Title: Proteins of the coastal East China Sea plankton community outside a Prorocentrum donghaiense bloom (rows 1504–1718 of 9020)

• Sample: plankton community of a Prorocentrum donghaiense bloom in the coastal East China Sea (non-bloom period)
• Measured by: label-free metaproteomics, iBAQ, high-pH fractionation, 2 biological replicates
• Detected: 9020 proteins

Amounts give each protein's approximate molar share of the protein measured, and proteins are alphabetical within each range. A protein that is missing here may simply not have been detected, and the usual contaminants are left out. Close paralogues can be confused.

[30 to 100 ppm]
Gene or accession	Name	Organism
CL1005.Contig3_All	1-334 47 1048 hypothetical protein SORBIDRAFT_01g007270	Sorghum bicolor
CL10624.Contig3_All	1-466 76 1473 hypothetical protein AURANDRAFT_22992	Aureococcus anophagefferens
CL11146.Contig3_All	1-359 132 1208 homoserine O-acetyltransferase	Aphanomyces astaci
CL11674.Contig3_All	1-336 193 1200 aspartyl protease	Ectocarpus siliculosus
CL1329.Contig3_All	Peridinin-chlorophyll a-binding protein 1, chloroplastic	Amphidinium carterae
CL1386.Contig2_All	1-80 5 244 hypothetical protein THAOC_09450	Thalassiosira oceanica
CL13973.Contig1_All	1-272 70 885 polyketide cyclase/dehydrase	Nannochloropsis gaditana
CL14238.Contig1_All	1-223 4 672 hypothetical protein THAOC_03961	Thalassiosira oceanica
CL14528.Contig8_All	1-117 68 418 PREDICTED: V-type proton ATPase subunit F	Eucalyptus grandis
CL14620.Contig3_All	1-447 44 1384 glyceraldehyde-3-phosphate dehydrogenase	Lepidodinium chlorophorum
CL14817.Contig1_All	1-242 37 762 light harvesting protein	Emiliania huxleyi
CL1508.Contig9_All	1-403 175 1383 nitrate reductase	Chlamydomonas reinhardtii
CL1561.Contig5_All	1-103 69 377 histone-like protein	Lingulodinium polyedrum
CL1674.Contig2_All	1-449 984 2330 hypothetical protein PPTG_17319	Phytophthora parasitica
CL1674.Contig4_All	1-186 40 597 Contains similarity to pigpen protein from Mus musculus gb	
CL16817.Contig2_All	1-297 106 996 epimerase 4-reductase	Nannochloropsis gaditana
CL16820.Contig2_All	1-248 73 816 hypothetical protein H310_04176	Aphanomyces invadans
CL17526.Contig1_All	1-266 3 800 hypothetical protein H257_04074	Aphanomyces astaci
CL17811.Contig2_All	1-203 157 765 flagellar adenylate kinase	Ectocarpus siliculosus
CL17907.Contig2_All	1-69 55 261 RL38, ribosomal protein 38 60S large ribosomal subunit	Thalassiosira pseudonana
CL19243.Contig1_All	1-123 336 704 photosystem I subunit II (chloroplast)	Rhizosolenia imbricata
CL206.Contig8_All	1-184 61 612 ribosomal protein S5	Amphidinium carterae
CL21013.Contig3_All	1-259 240 1016 hypothetical protein AURANDRAFT_69028	Aureococcus anophagefferens
CL2129.Contig14_All	1-686 8 2065 chloroplast transketolase	Heterocapsa triquetra
CL21512.Contig1_All	1-104 121 432 hypothetical protein EMIHUDRAFT_237031	Emiliania huxleyi
CL21598.Contig1_All	1-399 181 1377 hypothetical protein AMTR_s00067p00185510	Amborella trichopoda
CL23108.Contig4_All	1-310 19 948 hypothetical protein SDRG_03514	Saprolegnia diclina
CL2355.Contig2_All	1-281 121 963 hypothetical protein GUITHDRAFT_84771	Guillardia theta
CL25024.Contig1_All	1-136 35 442 hypothetical protein THAOC_10540	Thalassiosira oceanica
CL2637.Contig1_All	1-113 66 404 hypothetical protein CHLNCDRAFT_48281	Chlorella variabilis
CL2883.Contig1_All	1-734 43 2244 tryptophane synthase	Emiliania huxleyi
CL28849.Contig3_All	1-516 300 1847 Proline-rich spliceosome-associated family protein isoform 2	Theobroma cacao
CL29600.Contig1_All		
CL29761.Contig6_All	1-526 71 1648 cytosolic chaperonin protein, putative delta subunit	Guillardia theta
CL29846.Contig3_All	1-900 81 2780 PREDICTED: heat shock 70 kDa protein 17-like	Solanum tuberosum
CL30588.Contig1_All	1-112 85 420 major basic nuclear protein	Pfiesteria piscicida
CL32568.Contig1_All	1-93 167 445 60S ribosomal protein L22	Chondrus crispus
CL33512.Contig1_All	1-126 102 479 hypothetical protein EMIHUDRAFT_205511	Emiliania huxleyi
CL34456.Contig2_All	1-157 116 586 PREDICTED: peptidyl-prolyl cis-trans isomerase-like 1-like	Cucumis sativus
CL34636.Contig2_All	1-504 219 1730 PREDICTED: DEAD-box ATP-dependent RNA helicase 46	Brassica rapa
CL35536.Contig5_All	1-188 22 585 predicted protein	Thalassiosira pseudonana
CL3591.Contig8_All	1-106 13 330 predicted protein	Hordeum vulgare
CL36665.Contig1_All	1-106 2 319 hypothetical protein, partial	Prorocentrum minimum
CL37044.Contig1_All	1-152 13 468 hypothetical protein GUITHDRAFT_153323	Guillardia theta
CL37608.Contig4_All	1-256 149 916 hypothetical protein EMIHUDRAFT_447797	Emiliania huxleyi
CL38268.Contig2_All	1-273 4 822 inorganic pyrophosphatase	Nannochloropsis gaditana
CL4208.Contig5_All	1-550 158 1807 chaperonin complex component	Volvox carteri
CL42116.Contig1_All		
CL44308.Contig1_All	1-218 74 727 PREDICTED: eukaryotic translation initiation factor 3 subunit K-like	Brassica rapa
CL46416.Contig1_All	1-247 39 779 hypothetical protein AURANDRAFT_54427	Aureococcus anophagefferens
CL46768.Contig1_All	1-609 286 2112 hypothetical protein CARUB_v10004004mg	Capsella rubella
CL47165.Contig3_All	1-267 150 950 eukaryotic elongation factor-1 B gamma	Ectocarpus siliculosus
CL47855.Contig2_All	1-130 71 460 hypothetical protein AURANDRAFT_22659, partial	Aureococcus anophagefferens
CL50437.Contig1_All	1-291 313 1185 hypothetical protein AURANDRAFT_32974	Aureococcus anophagefferens
CL50553.Contig1_All	1-159 917 1393 predicted protein	Physcomitrella patens
CL51411.Contig2_All	1-204 67 678 hypothetical protein THAOC_05708	Thalassiosira oceanica
CL51972.Contig3_All	1-186 137 694 G-strand telomere-binding protein	Prorocentrum minimum
CL5380.Contig3_All	1-462 60 1445 hypothetical protein F442_18137, partial	Phytophthora parasitica
CL54081.Contig4_All	1-330 687 1676 hypothetical protein EMIHUDRAFT_362889	Emiliania huxleyi
CL54298.Contig3_All	1-524 164 1735 predicted protein	Physcomitrella patens
CL54905.Contig1_All	1-270 64 873 hypothetical protein THAOC_03552	Thalassiosira oceanica
CL55715.Contig2_All	1-596 157 1944 hypothetical protein CICLE_v10010914mg	Citrus clementina
CL56222.Contig8_All	1-300 127 1026 putative mitochondrial ADP/ATP translocase	Pyrocystis lunula
CL589.Contig11_All	1-125 83 457 ribosomal protein S17	Karlodinium veneficum
CL60607.Contig1_All	1-147 68 508 ribosomal protein L27a	Oxyrrhis marina
CL60607.Contig3_All	1-126 2 379 ribosomal protein L27a	Oxyrrhis marina
CL61190.Contig2_All	1-227 9 689 hypothetical protein SDRG_10386	Saprolegnia diclina
CL6261.Contig1_All	1-99 363 659 hypothetical protein AURANDRAFT_7494, partial	Aureococcus anophagefferens
CL63104.Contig5_All	1-625 59 1933 heat shock protein Hsp70C	Volvox carteri
CL63751.Contig2_All		
CL64739.Contig1_All	1-174 46 567 conserved unknown protein	Ectocarpus siliculosus
CL651.Contig2_All	1-267 66 866 ribosomal protein S3a	Amphidinium carterae
CL65407.Contig1_All	1-603 75 1883 DEAD/DEAH box helicase	Micromonas sp. RCC299
CL65450.Contig1_All	1-117 88 438 hypothetical protein EMIHUDRAFT_445648	Emiliania huxleyi
CL65455.Contig4_All	1-95 2 286 proteasome subunit alpha type-4	Saprolegnia diclina
CL67146.Contig3_All	1-855 172 2736 glucan phosphorylase	Guillardia theta
CL6722.Contig5_All	1-262 72 857 hypothetical protein EMIHUDRAFT_434460	Emiliania huxleyi
CL67289.Contig4_All	1-145 100 534 unnamed protein product	Albugo candida
CL68291.Contig2_All	1-643 132 2060 PREDICTED: myosin-10 isoform X1	Brassica rapa
CL68620.Contig1_All	1-648 220 2163 predicted protein	Micromonas sp. RCC299
CL68865.Contig12_All	1-162 1 486 PREDICTED: 60S ribosomal protein L10-1	Brachypodium distachyon
CL68946.Contig2_All	1-572 14 1729 light-harvesting polyprotein precursor	Amphidinium carterae
CL7609.Contig4_All	1-253 3 761 PREDICTED: calcium-dependent protein kinase 34-like	Oryza brachyantha
CL777.Contig8_All	1-342 101 1126 glycerol-3-phosphate dehydrogenase (NAD(+))	Aphanomyces invadans
CL7939.Contig1_All	1-459 7 1383 chloroplast geranylgeranyl reductase/hydrogenase	Heterocapsa triquetra
CL7960.Contig3_All	1-595 239 2023 unnamed product	Ostreococcus tauri
CL866.Contig34_All	1-782 143 2488 elongation factor 2	Amphidinium carterae
CL8802.Contig6_All	1-296 91 978 mitochondrial 2-oxoglutarate/malate translocator	Karlodinium veneficum
Unigene101639_All	1-233 356 1054 glycerol-3-phosphate 1-acyltransferase, partial	Coccomyxa subellipsoidea
Unigene101904_All	1-141 135 557 hypothetical protein GUITHDRAFT_110695	Guillardia theta
Unigene101911_All	1-221 436 1098 oxygen evolving enhancer 2 of Photosystem II	Ostreococcus lucimarinus
Unigene101983_All	1-610 100 1929 myosin heavy chain-like protein	Arabidopsis thaliana
Unigene102409_All		
Unigene102534_All	1-181 112 654 hypothetical protein AURANDRAFT_62144	Aureococcus anophagefferens
Unigene103541_All		
Unigene103878_All	1-258 190 963 membrane-associated 30 kda protein	Nannochloropsis gaditana
Unigene105809_All	1-250 3 752 UDP glucose-starch glycosyl transferase, PPC-targeted	Guillardia theta
Unigene106775_All	1-198 4 597 phosphoglucomutase	Guillardia theta
Unigene115107_All	1-137 42 452 small subunit ribosomal protein S23e, cytoplasmic	Guillardia theta
Unigene117257_All	1-107 2 322 predicted protein	Physcomitrella patens
Unigene120056_All	1-182 100 645 beta 3 subunit of 20S proteasome	Pyrocystis lunula
Unigene120251_All	1-113 205 543 RK17, ribosomal protein 17 50S large ribosomal subunit, chloroplast	Thalassiosira pseudonana
Unigene120724_All	1-166 114 611 unknown	Medicago truncatula
Unigene121350_All	1-399 175 1371 aspartate aminotransferase	Emiliania huxleyi
Unigene123793_All		
Unigene124955_All	1-75 24 248 phycoerthrin alpha subunit 9	Guillardia theta
Unigene128266_All	1-155 259 723 glutathione peroxidase	Emiliania huxleyi
Unigene130399_All	1-625 242 2116 predicted protein	Ostreococcus lucimarinus
Unigene134323_All	1-389 102 1268 3-ketoacyl-CoA thiolase A	Phytophthora infestans
Unigene134396_All		
Unigene13661_All	1-215 82 726 hypothetical protein AURANDRAFT_70385	Aureococcus anophagefferens
Unigene137511_All	1-215 112 756 hypothetical protein THAOC_04394	Thalassiosira oceanica
Unigene140242_All	1-327 209 1189 hypothetical protein EMIHUDRAFT_418635, partial	Emiliania huxleyi
Unigene142327_All	1-162 242 727 predicted protein	Micromonas pusilla
Unigene142374_All	1-202 57 662 hypothetical protein EMIHUDRAFT_56546, partial	Emiliania huxleyi
Unigene142546_All	1-145 43 477 hsp associated protein -like	Karlodinium veneficum
Unigene142824_All	1-345 61 1095 predicted protein	Hordeum vulgare
Unigene142836_All	1-327 20 1000 TKL protein kinase	Saprolegnia parasitica
Unigene143550_All	1-116 203 550 PpiC-type peptidyl-prolyl cis-trans isomerase	Bathycoccus prasinos
Unigene148715_All	1-131 8 400 unknown	Lotus japonicus
Unigene150346_All	Photosystem II 12 kDa extrinsic protein, chloroplastic	
Unigene151160_All	1-216 31 678 hypothetical protein THAOC_16412	Thalassiosira oceanica
Unigene152862_All	1-137 202 612 predicted protein	Thalassiosira pseudonana
Unigene154609_All	1-296 36 923 uncoupling protein	Oryza sativa
Unigene157337_All	1-610 165 1994 unnamed protein product	Blastocystis hominis
Unigene159047_All	1-356 30 1097 hypothetical protein GUITHDRAFT_150858	Guillardia theta
Unigene162638_All		
Unigene168359_All	1-146 5 442 40S ribosomal protein S12	Chondrus crispus
Unigene168950_All	1-181 47 589 60S ribosomal protein L11	Zea mays
Unigene169394_All	1-244 250 981 hypothetical protein GUITHDRAFT_95252, partial	Guillardia theta
Unigene170794_All	1-109 2 328 ribosomal protein S1, chloroplastic	Guillardia theta
Unigene172234_All	1-322 75 1040 malate dehydrogenase, cytoplasmic	Chlorella variabilis
Unigene176436_All	1-476 106 1533 mitochondrial ATP synthase F1 beta subunit-like protein 1	Karlodinium veneficum
Unigene176769_All	1-402 152 1357 26S proteasome non-ATPase regulatory subunit 11	Morus notabilis
Unigene17769_All	1-143 101 529 Putative calcium-binding protein CML18	Aegilops tauschii
Unigene179635_All		
Unigene181123_All	1-304 54 965 hypothetical protein VOLCADRAFT_107549	Volvox carteri
Unigene18283_All		
Unigene185608_All	1-180 37 576 small subunit ribosomal protein S9e, cytoplasmic	Guillardia theta
Unigene186059_All	1-198 3 596 hypothetical protein EMIHUDRAFT_108051	Emiliania huxleyi
Unigene187977_All		
Unigene188134_All	1-316 32 979 receptor for activated protein kinase C	Chondrus crispus
Unigene20754_All	1-670 164 2173 predicted protein	Micromonas sp. RCC299
Unigene21006_All	1-380 116 1255 chloroplast ferredoxin-NADP{+) reductase	Heterocapsa triquetra
Unigene25135_All	1-120 125 484 peptidyl-prolyl cis-trans isomerase, FKBP-type	Ostreococcus lucimarinus
Unigene253924_All	1-141 13 435 hypothetical protein EMIHUDRAFT_470138	Emiliania huxleyi
Unigene26322_All	50S ribosomal protein L22, chloroplastic (chloroplast)	Rhodomonas salina
Unigene26664_All	1-268 244 1047 light-harvesting protein, partial	Symbiodinium sp. C3
Unigene27200_All	1-136 142 549 hypothetical protein EMIHUDRAFT_370943	Emiliania huxleyi
Unigene273294_All		
Unigene280672_All	1-63 64 252 60S acidic ribosomal protein P2	Karlodinium veneficum
Unigene28902_All	1-199 26 622 protein fucoxanthin chlorophyll a/c protein	Phaeodactylum tricornutum
Unigene2920_All	1-237 67 777 PREDICTED: RNA-binding protein Musashi homolog 2 isoform X2	Nicotiana tomentosiformis
Unigene297454_All		
Unigene299345_All	1-232 19 714 hypothetical protein THAOC_16345, partial	Thalassiosira oceanica
Unigene3301_All	1-293 102 980 hypothetical protein EMIHUDRAFT_200531	Emiliania huxleyi
Unigene343_All_1		
Unigene345432_All		
Unigene356_All	1-107 2 322 peridinin chlorophyll-a binding protein apoprotein precursor	Symbiodinium sp. RKT-203
Unigene362243_All	1-229 65 751 fucoxanthin chlorophyll a/c protein, LI818 clade	Thalassiosira pseudonana
Unigene364721_All	1-67 2 202 unknown	Prorocentrum minimum
Unigene39552_All	1-630 26 1915 hypothetical protein GUITHDRAFT_165730	Guillardia theta
Unigene40591_All	1-158 698 1171 hypothetical protein F442_04421, partial	Phytophthora parasitica
Unigene415787_All	1-140 2 421 60S ribosomal protein L15	Morus notabilis
Unigene42014_All	1-256 57 824 PREDICTED: 60S ribosomal protein L7a	Musa acuminata
Unigene422713_All	1-311 2 934 chloroplast cytochrome f	Heterocapsa triquetra
Unigene426686_All	1-241 11 733 PREDICTED: 14-3-3-like protein D isoform X1	Phoenix dactylifera
Unigene43209_All	1-121 150 512 conserved unknown protein	Ectocarpus siliculosus
Unigene4343_All	1-95 3 287 peridinin chlorophyll-a binding protein	Symbiodinium sp. CS-156-b1
Unigene437538_All		
Unigene441517_All		
Unigene449431_All	1-189 92 658 hypothetical protein PHYSODRAFT_285582	Phytophthora sojae
Unigene45249_All	1-223 85 753 cold shock protein-like	Karlodinium veneficum
Unigene454885_All		
Unigene456807_All		
Unigene464175_All	1-162 22 507 Uncharacterized Protein	Ectocarpus siliculosus
Unigene49138_All	1-112 252 587 plastid/chloroplast ribosomal protein L27	Volvox carteri
Unigene492987_All	1-35 1 105 glyceraldehyde 3-phosphate dehydrogenase	Ectocarpus siliculosus
Unigene493173_All	Cytochrome c	Euglena viridis
Unigene496366_All		
Unigene501209_All		
Unigene50149_All	40S ribosomal protein S2-3	Arabidopsis thaliana
Unigene510732_All		
Unigene515000_All		
Unigene520021_All	1-287 133 993 hypothetical protein GUITHDRAFT_159541	Guillardia theta
Unigene5216_All	1-108 80 403 hypothetical protein CICLE_v10029621mg	Citrus clementina
Unigene52470_All	1-261 59 841 hypothetical protein AURANDRAFT_61510	Aureococcus anophagefferens
Unigene524916_All	1-71 2 214 hypothetical protein THAOC_06697	Thalassiosira oceanica
Unigene526724_All	1-700 83 2182 predicted protein	Micromonas sp. RCC299
Unigene549345_All		
Unigene555564_All	1-104 4 315 hypothetical protein AURANDRAFT_59049	Aureococcus anophagefferens
Unigene555972_All	1-356 2 1069 ribulose-1,5-bisphosphate carboxylase/oxygenase large subunit	Karlodinium veneficum
Unigene5693_All	1-139 432 848 hypothetical protein COCSUDRAFT_47154	Coccomyxa subellipsoidea
Unigene61555_All	1-165 94 588 hypothetical protein EMIHUDRAFT_256084	Emiliania huxleyi
Unigene62060_All	1-294 395 1276 unknown	Picea sitchensis
Unigene62408_All	1-528 23 1606 amine oxidase	Nannochloropsis gaditana
Unigene65046_All	1-273 51 869 predicted protein	Thalassiosira pseudonana
Unigene67542_All	1-122 26 391 hypothetical protein THAOC_07647	Thalassiosira oceanica
Unigene691106_All	1-105 14 328 hypothetical protein EMIHUDRAFT_445015	Emiliania huxleyi
Unigene70850_All	1-371 152 1264 4-aminobutyrate transaminase	Galdieria sulphuraria
Unigene72997_All	1-149 197 643 PREDICTED: cytochrome c oxidase subunit 5b-2, mitochondrial-like	Cucumis sativus
Unigene78646_All	1-230 2 691 Chain M, Peridinin-Chlorophyll-Protein Of Amphidinium Carterae &gt	
Unigene78931_All	1-431 148 1440 predicted protein	Phaeodactylum tricornutum
Unigene79406_All	1-253 121 879 nucleoredoxin	Amphidinium carterae
Unigene79576_All	1-342 133 1158 Magnesium chelatase ATPase subunit I	Paulinella chromatophora
Unigene79920_All	1-359 246 1322 vacuolar H+ ATPase V1 sector, subunit C	Coccomyxa subellipsoidea
Unigene81727_All	1-502 136 1641 nucleolar protein NOP5	Phytophthora infestans
Unigene84687_All	1-307 95 1015 hypothetical protein F443_07397	Phytophthora parasitica
Unigene84834_All	1-268 92 895 Cytokinin riboside 5&apos	Nannochloropsis gaditana
Unigene88578_All	1-294 6 887 hypothetical protein PHYSODRAFT_356215	Phytophthora sojae
Unigene90667_All	1-56 4 171 chlorophyll a/b binding protein	Tetraselmis sp. RG-15
Unigene91928_All		
Unigene92046_All		
Unigene92096_All		
Unigene97942_All	1-269 28 834 flagellar associated protein	Chlamydomonas reinhardtii